== MMP1299 – Carbonic anhydrase, Methanococcus maripaludis [Q6LXQ0] ==

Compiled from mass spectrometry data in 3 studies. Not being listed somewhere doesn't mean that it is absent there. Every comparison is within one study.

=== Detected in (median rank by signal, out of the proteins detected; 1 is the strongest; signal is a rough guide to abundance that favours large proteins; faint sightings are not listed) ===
* cultured cells (Methanococcus maripaludis with Desulfovibrio vulgaris); #42 of 3000 (1 study)
* cultured cells; #49 of 730 (3 studies, 21 to 210)

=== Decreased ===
* HR2 coculture sample 300 vs ancestral coculture, in syntrophic coculture of Methanococcus maripaludis and Desulfovibrio vulgaris: 2.1x (n=5)
* HR2 coculture sample 1000 vs ancestral coculture, in syntrophic coculture of Methanococcus maripaludis and Desulfovibrio vulgaris: 2x (n=5)